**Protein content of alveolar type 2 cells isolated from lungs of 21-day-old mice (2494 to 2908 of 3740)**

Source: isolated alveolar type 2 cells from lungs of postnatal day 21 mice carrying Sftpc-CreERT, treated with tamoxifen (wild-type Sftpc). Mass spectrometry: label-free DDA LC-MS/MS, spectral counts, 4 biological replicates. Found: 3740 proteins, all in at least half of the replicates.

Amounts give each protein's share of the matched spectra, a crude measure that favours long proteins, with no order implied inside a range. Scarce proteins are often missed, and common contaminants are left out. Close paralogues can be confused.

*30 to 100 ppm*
  Abcb7 [Q61102]
  Abcb8 [Q9CXJ4]
  Abcd1 [P48410]
  Abracl [Q4KML4]
  Acad11 [Q80XL6]
  Acbd5 [Q5XG73]
  Acp2 [P24638]
  Acsf3 [Q3URE1]
  Acy3 [Q91XE4]
  Acyp2 [P56375]
  Adam17 [Q9Z0F8]
  Adpgk [Q8VDL4]
  Agfg1 [Q8K2K6]
  Ahctf1 [Q8CJF7]
  Aifm2 [Q8BUE4]
  Akap5 [D3YVF0]
  Amt [Q8CFA2]
  Anapc1 [P53995]
  Ano10 [Q8BH79]
  Ano6 [Q6P9J9]
  Ap1m1 [P35585]
  Ap2s1 [P62743]
  Apoe [P08226]
  App [P12023]
  Arfgef1 [G3X9K3]
  Arhgef16 [Q3U5C8]
  Arl1 [P61211]
  Arl2 [Q9D0J4]
  Armc8 [Q9DBR3]
  Arxes1 [C0HK79]
  Atp13a3 [Q5XF89]
  Atp2b4 [Q6Q477]
  B2m [P01887]
  Babam2 [Q8K3W0]
  Bacc1 [Q9DCT6]
  Bag3 [Q9JLV1]
  Bbs7 [Q8K2G4]
  Bcap29 [Q61334]
  Bcas2 [Q9D287]
  Bcl2l13 [P59017]
  Bpnt2 [Q80V26]
  Btf3 [Q64152]
  C1galt1 [Q9JJ06]
  Camk2g [Q923T9]
  Casp7 [P97864]
  Cbx5 [Q61686]
  Ccdc141 [E9Q8Q6]
  Ccdc90b [Q8C3X2]
  Ccdc91 [Q9D8L5]
  Ccs [Q9WU84]
  Cd47 [Q61735]
  Cd63 [P41731]
  Cd82 [P40237]
  Cd9 [P40240]
  Cdc16 [Q8R349]
  Cdh13 [Q9WTR5]
  Cdipt [Q8VDP6]
  Cdk11b [P24788]
  Cep120 [Q7TSG1]
  Cep41 [Q99NF3]
  Ces2g [Q8R097]
  Cfap53 [Q9D439]
  Cggbp1 [Q8BHG9]
  Chad [O55226]
  Chi3l1 [Q61362]
  Chlsn [Q9CXL3]
  Chmp1a [Q921W0]
  Chpt1 [Q8C025]
  Cisd3 [B1AR13]
  Clybl [Q8R4N0]
  Cmpk2 [Q3U5Q7]
  Cmtr1 [Q9DBC3]
  Coa6 [Q8BGD8]
  Cog4 [Q8R1U1]
  Cog5 [Q8C0L8]
  Col1a2 [Q01149]
  Commd2 [Q8BXC6]
  Commd3 [Q63829]
  Cops8 [Q8VBV7]
  Coq7 [P97478]
  Coro7 [Q9D2V7]
  Cox7a2 [P48771]
  Cpped1 [Q8BFS6]
  Cpsf2 [O35218]
  Crkl [P47941]
  Crot [Q9DC50]
  Cryzl1 [Q921W4]
  Ctdp1 [Q7TSG2]
  Cth [Q8VCN5]
  Cux1 [P70403]
  Cxcl15 [Q9WVL7]
  Cyp2d22 [Q91W87]
  Cyrib [Q921M7]
  D8Ertd738e [Q8R1F0]
  Dad1 [P61804]
  Dcaf11 [Q91VU6]
  Ddx18 [Q8K363]
  Derpc [P0CG14]
  Dffa [O54786]
  Dhcr24 [Q8VCH6]
  Dhrs7b [Q99J47]
  Dip2b [Q3UH60]
  Dis3 [Q9CSH3]
  Dis3l2 [Q8CI75]
  Dnaaf5 [B9EJR8]
  Dnah11 [E9Q7N9]
  Dnajc5 [P60904]
  Dnmt3a [O88508]
  Dpf2 [Q61103]
  Dpm3 [Q9D1Q4]
  Dsg2 [O55111]
  Dtymk [P97930]
  Dusp3 [Q9D7X3]
  Dynlrb1 [P62627]
  Dynlrb2 [Q9DAJ5]
  Dynlt3 [P56387]
  Ear3 [O35290]
  Ebna1bp2 [Q9D903]
  Echdc2 [Q3TLP5]
  Ei24 [Q61070]
  Emc7 [Q9EP72]
  Eml4 [Q3UMY5]
  Entpd2 [O55026]
  Ergic3 [Q9CQE7]
  Ermp1 [Q3UVK0]
  Exoc2 [Q9D4H1]
  Exosc1 [Q9DAA6]
  Exosc10 [P56960]
  Exosc5 [Q9CRA8]
  Exosc6 [Q8BTW3]
  Fabp4 [P04117]
  Fam3c [Q91VU0]
  Fam98c [E9PYD1]
  Fgf2 [P15655]
  Fkbp15 [Q6P9Q6]
  Fmo1 [P50285]
  Fn1 [P11276]
  Fnbp1l [Q8K012]
  Fnta [Q61239]
  Foxk1 [P42128]
  Fscn1 [Q61553]
  Ftl1 [P29391]
  Fxr2 [Q9WVR4]
  Fyco1 [Q8VDC1]
  Gabpa [Q00422]
  Galm [Q8K157]
  Galnt2 [Q6PB93]
  Ganc [Q8BVW0]
  Gapvd1 [Q6PAR5]
  Gatad2a [Q8CHY6]
  Gbf1 [Q6DFZ1]
  Gclm [O09172]
  Gigyf2 [Q6Y7W8]
  Git2 [Q9JLQ2]
  Glb1 [P23780]
  Glrx3 [Q9CQM9]
  Gltp [Q9JL62]
  Gm19935 [A0A1B0GSF9]
  Gm58354 [A0AAQ4VMW9]
  Gne [Q91WG8]
  Gng12 [Q9DAS9]
  Golga3 [P55937]
  Golga4 [Q91VW5]
  Golt1b [Q9CR60]
  Grcc10 [O35127]
  Guk1 [Q64520]
  H3-3a [P84244]
  Hccs [P53702]
  Hdgfl3 [Q9JMG7]
  Hmbs [P22907]
  Hmga2 [P52927]
  Hopx [Q8R1H0]
  Hpcal1 [P62748]
  Htatip2 [Q9Z2G9]
  Htra2 [Q9JIY5]
  Htt [P42859]
  Hyi [Q8R1F5]
  Ifi30 [Q9ESY9]
  Ift25 [Q9D6H2]
  Ift57 [Q8BXG3]
  Igtp [Q9DCE9]
  Ilkap [Q8R0F6]
  Inpp5a [Q7TNC9]
  Ints10 [Q8K2A7]
  Ints7 [Q7TQK1]
  Iqsec1 [Q8R0S2]
  Iscu [Q9D7P6]
  Itga5 [P11688]
  Itga9 [B8JK39]
  Itgb4 [A2A863]
  Jpt2 [Q6PGH2]
  Kgd4 [Q9CQX8]
  Kpna6 [O35345]
  Lactb [Q9EP89]
  Lage3 [Q9CR70]
  Lancl2 [Q9JJK2]
  Lcmt1 [A2RTH5]
  Lemd3 [Q9WU40]
  Lmf2 [Q8C3X8]
  Lrrc23 [O35125]
  Lsm3 [P62311]
  Lsm8 [Q6ZWM4]
  Mad1l1 [Q9WTX8]
  Man2b1 [O09159]
  Map1s [Q8C052]
  Mapkapk2 [P49138]
  Marcks [P26645]
  Mavs [Q8VCF0]
  Mcts1 [Q9DB27]
  Mdp1 [Q9D967]
  Meig1 [Q61845]
  Mfap1a [C0HKD8]
  Mical2 [Q8BML1]
  Micos10 [Q7TNS2]
  Mindy1 [Q76LS9]
  Mocs1 [Q5RKZ7]
  Mov10 [P23249]
  Mpi [Q924M7]
  Mroh1 [E0CZ22]
  Mrpl11 [Q9CQF0]
  Mrps27 [Q8BK72]
  Msh2 [P43247]
  Mtfr1l [Q9CWE0]
  Muc4 [Q8JZM8]
  Muc5ac [E9QAQ8]
  Nasp [Q99MD9]
  Ncstn [P57716]
  Ndufa2 [Q9CQ75]
  Ndufab1 [Q9CR21]
  Ndufb11 [O09111]
  Ndufv3 [Q8BK30]
  Nectin2 [P32507]
  Nedd8 [P29595]
  Nemf [Q8CCP0]
  Nfib [P97863]
  Nfkb1 [P25799]
  Nfyc [P70353]
  Nhsl3 [A2A7S8]
  Nif3l1 [Q9EQ80]
  Nmi [O35309]
  Nmral1 [Q8K2T1]
  Nop10 [Q9CQS2]
  Nop2 [Q922K7]
  Nr2f2 [P43135]
  Nrf1 [Q9WU00]
  Nudcd1 [Q6PIP5]
  Nudt16 [Q6P3D0]
  Nudt5 [Q9JKX6]
  Nup43 [P59235]
  Nup50 [Q9JIH2]
  Nup62 [Q63850]
  Nup85 [Q8R480]
  Odad2 [B2RY50]
  P3h1 [Q3V1T4]
  Palld [Q9ET54]
  Pcbd1 [P61458]
  Pcid2 [Q8BFV2]
  Pcif1 [P59114]
  Pde12 [Q3TIU4]
  Pdk2 [Q9JK42]
  Pes1 [Q9EQ61]
  Pex14 [Q9R0A0]
  Pgghg [Q8BP56]
  Phf3 [B2RQG2]
  Pi4k2a [Q2TBE6]
  Pigt [Q8BXQ2]
  Pkn2 [Q8BWW9]
  Pla2g4a [P47713]
  Plekha5 [E9Q6H8]
  Plekhf2 [Q91WB4]
  Plin4 [O88492]
  Pmvk [Q9D1G2]
  Pnpo [Q91XF0]
  Pnpt1 [Q8K1R3]
  Pof1b [Q8K4L4]
  Pofut2 [Q8VHI3]
  Poglut3 [G5E897]
  Poldip2 [Q91VA6]
  Pon2 [Q62086]
  Ppcs [Q8VDG5]
  Ppfibp1 [Q8C8U0]
  Ppfibp2 [O35711]
  Ppif [Q99KR7]
  Ppp1r2 [Q9DCL8]
  Ppp1r21 [Q3TDD9]
  Ppp1r8 [Q8R3G1]
  Ppp4r3a [Q6P2K6]
  Prcc [Q9EQC8]
  Prdm16 [A2A935]
  Preb [Q9WUQ2]
  Prkca [P20444]
  Psmb10 [O35955]
  Psmg1 [Q9JK23]
  Ptprk [P35822]
  Pts [Q9R1Z7]
  Pum1 [Q80U78]
  Peptidyl-prolyl cis-trans isomerase (Q3UWH9)
  Protein Njmu-R1 (Q9CYI0)
  Uncharacterized protein C11orf98 homolog (Q9D937)
  Qki [Q9QYS9]
  Rab3a [P63011]
  Rab5a [Q9CQD1]
  Raf1 [Q99N57]
  Ralb [Q9JIW9]
  Ralgapa2 [A3KGS3]
  Rap1gds1 [E9Q912]
  Rbbp5 [Q8BX09]
  Rbx1 [P62878]
  Rcor1 [Q8CFE3]
  Reps1 [O54916]
  Retnla [Q9EP95]
  Retsat [Q64FW2]
  Rfx2 [P48379]
  Rheb [Q921J2]
  Ripk1 [Q60855]
  Rpia [P47968]
  Rpl22l1 [Q9D7S7]
  Rpl37 [Q9D823]
  Rsl1d1 [Q8BVY0]
  Rtkn [Q8C6B2]
  Sardh [Q99LB7]
  Scd1 [P13516]
  Scyl2 [Q8CFE4]
  Sdf2l1 [Q9ESP1]
  Sdhd [Q9CXV1]
  Sec61g [P60060]
  Seh1l [Q8R2U0]
  Selenoh [Q3UQA7]
  Sephs2 [P97364]
  Septin10 [Q8C650]
  Serpinb1a [Q9D154]
  Sf3a2 [Q62203]
  Sf3b4 [Q8QZY9]
  Sh3glb1 [Q9JK48]
  Sh3glb2 [Q8R3V5]
  Slc23a2 [Q9EPR4]
  Slc25a22 [Q9D6M3]
  Slc25a51 [Q5HZI9]
  Slc44a3 [Q921V7]
  Slc6a14 [Q9JMA9]
  Slk [O54988]
  Smug1 [Q6P5C5]
  Snap23 [O09044]
  Snrpc [Q62241]
  Snx27 [Q3UHD6]
  Soat1 [Q61263]
  Spag16 [Q8K450]
  Specc1l [Q2KN98]
  Sptbn2 [Q68FG2]
  Srp9 [P49962]
  Ssr1 [Q9CY50]
  Ssr3 [Q9DCF9]
  Stam [P70297]
  Stat5b [P42232]
  Stk3 [Q9JI10]
  Stk38 [Q91VJ4]
  Stmn1 [P54227]
  Stn1 [Q8K2X3]
  Sts [P50427]
  Stx6 [Q9JKK1]
  Stx8 [O88983]
  Sypl1 [O09117]
  Taco1 [Q8K0Z7]
  Tacstd2 [Q8BGV3]
  Tamm41 [Q3TUH1]
  Tbc1d15 [Q9CXF4]
  Tbc1d31 [Q6NXY1]
  Them6 [Q80ZW2]
  Timm10 [P62073]
  Timm50 [Q9D880]
  Timm8a1 [Q9WVA2]
  Tmem109 [Q3UBX0]
  Tmem201 [A2A8U2]
  Tmem205 [Q91XE8]
  Tmem209 [Q8BRG8]
  Tmem87a [Q8BXN9]
  Tmsb10 [Q6ZWY8]
  Tmx4 [Q8C0L0]
  Tomm22 [Q9CPQ3]
  Tomm34 [Q9CYG7]
  Tpp1 [O89023]
  Trappc4 [Q9ES56]
  Trip10 [Q8CJ53]
  Trip11 [B2RY51]
  Tsc22d1 [P62500]
  Tstd1 [E9PY03]
  Tubg1 [P83887]
  Tusc3 [Q8BTV1]
  Uba7 [Q9DBK7]
  Ube2d3 [P61079]
  Ube2g2 [P60605]
  Ubr1 [O70481]
  Ubxn4 [Q8VCH8]
  Ufsp2 [Q99K23]
  Unc119b [Q8C4B4]
  Urah [Q9CRB3]
  Vamp7 [P70280]
  Vezf1 [Q5SXC4]
  Vps4a [Q8VEJ9]
  Wdr13 [Q91V09]
  Wdr18 [Q4VBE8]
  Wdr77 [Q99J09]
  Wdr90 [Q6ZPG2]
  Wls [Q6DID7]
  Xpnpep3 [B7ZMP1]
  Xpo5 [Q924C1]
  Yap1 [P46938]
  Yy1 [Q00899]
  Zbtb20 [Q8K0L9]
  Zc3h18 [Q0P678]
  Zfp638 [E9QML5]
  Zhx3 [Q8C0Q2]
  Zmat2 [Q9CPW7]
  Zmpste24 [Q80W54]
  Zmynd8 [Q80Y82]